# C9orf72 – Guanine nucleotide exchange factor C9orf72 homolog, Mus musculus

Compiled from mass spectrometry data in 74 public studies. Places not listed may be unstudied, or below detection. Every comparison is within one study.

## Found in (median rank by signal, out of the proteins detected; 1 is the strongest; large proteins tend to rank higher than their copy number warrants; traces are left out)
  osteoclasts: #1200 of 3500 (1 study)
  kidney tubules: #1600 of 5600 (1 study)
  nucleus accumbens: #1900 of 5400 (1 study)
  spinal cord macrophages: #3000 of 8400 (1 study)
  cortical neurons: #2900 of 6900 (1 study)
  retina: #3100 of 7300 (1 study)
  microglia: #3100 of 7000 (3 studies, 2300 to 4900)
  MH22a cells: #3000 of 6300 (1 study)
  midbrain: #2800 of 5100 (1 study)
  N9 microglia: #3200 of 6300 (1 study)
  thalamus: #4000 of 8800 (1 study)
  striatum: #3600 of 7200 (4 studies, 2900 to 4500)
  hypothalamus: #3600 of 7100 (3 studies, 2900 to 4000)
  cultured microglia: #3700 of 7000 (1 study)
  BV-2 cells: #4000 of 8100 (1 study)
  brain: #3800 of 6800 (14 studies, middle half 3200 to 4500)
  cerebellum: #3800 of 6600 (5 studies, 2200 to 4200)
  bone marrow-derived macrophages: #3800 of 6500 (3 studies, 3300 to 4000)
  embryonic fibroblasts: #4500 of 8900 (2 studies, 3100 to 5900)
  hippocampus: #3700 of 6000 (11 studies, middle half 3100 to 4400)
  splenic red pulp macrophages: #3900 of 6400 (1 study)
  NSC-34 cells: #3900 of 6300 (1 study)
  primary neurons: #4800 of 9200 (1 study)
  subcutaneous adipose tissue: #4800 of 8700 (1 study)
  cerebral cortex: #4300 of 7000 (3 studies, 4300 to 4400)
  hippocampal neurons: #4400 of 7300 (2 studies)
  visceral adipose tissue: #4900 of 8700 (1 study)
  IMG microglial cells: #5000 of 7700 (2 studies, 4900 to 5000)
  brown adipose tissue: #5100 of 7900 (1 study)
  gonadal white adipocytes: #5100 of 7600 (1 study)
  liver: #5400 of 8100 (2 studies, 3700 to 7000)
  testis: #5700 of 8900 (2 studies, 5000 to 6400)
  hepatoma cells: #6000 of 8600 (1 study)

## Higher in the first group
  B cells purified from lymph nodes of adult C57BL/6 mice | anti-IgM + anti-CD40 (40 h) vs naive | 1.8x (n=3)
  cytoplasmic fraction of bone marrow cells from INR leukemic mice co-cultured with bone marrow endothelial cells | Compound 27 Elovl1 inhibitor (5 days) vs vehicle | 2.3x (n=3)
  membrane fraction of bone marrow cells from INR leukemic mice co-cultured with bone marrow endothelial cells | Compound 27 Elovl1 inhibitor (7 days) vs vehicle | 1.8x (n=3)
  mouse EPP2 pancreatic cancer cells with doxycycline-induced Cas9 | Elp3 knockout vs control, both DMSO | 1.8x (n=5)
  mouse EPP2 pancreatic cancer cells with doxycycline-induced Cas9 | Ctu1 knockout vs control, both with 50 nM rapamycin | 2x (n=5)
  mouse EPP2 pancreatic cancer cells with doxycycline-induced Cas9 | Elp3 knockout vs control, both with 50 nM rapamycin | 1.9x (n=5)
  liver of mice | liver-specific Lonp1 knockout vs wild type | 1.7x (n=3)
  mouse macrophages in culture | Neisseria OMVs (50 µg/mL, 24 h) vs PBS | 1.5x (n=3)
  MutuDC dendritic cell line from mouse | CpG vs mock | 1.7x (n=3)
  pancreatic islets of female mice | beta-cell Vps41 knockout vs floxed control | 1.8x (n=3)

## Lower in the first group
  primary B cells from mouse lymph nodes | activated vs naive | quantified only in Naive (n=3)
  mouse embryonic stem cells (E14TG2a) differentiated towards epiblast-like cells | 48 h of epiblast-like cell induction vs untreated | quantified only in 0 min (n=4)
  liver of female Lal-/- (lysosomal acid lipase-deficient) mice | lanifibranor (30 mg/kg, 21 days) vs vehicle | 1.6x (n=4)

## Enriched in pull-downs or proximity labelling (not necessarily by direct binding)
  anti-HA pull-downs from homozygous VPS35 D620N knock-in mouse embryonic fibroblasts | LysoTag lysosome IP vs mock IP | quantified only in DMSO lysosome IP (n=6)
  streptavidin pull-downs of APEX2-biotinylated proteins from the striatum of adult mice with Anxa1-Cre-targeted dopamine axons | Anxa1-Cre APEX2 pull-down vs Cre-negative control, Lrrk2 G2019S vehicle | quantified only in G2019S vehicle (n=3)

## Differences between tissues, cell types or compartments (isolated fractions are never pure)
  Mus musculus | kidney vs brain | 2.8x lower (n=2)
  Mus musculus | liver vs brain | 2.1x lower (n=2)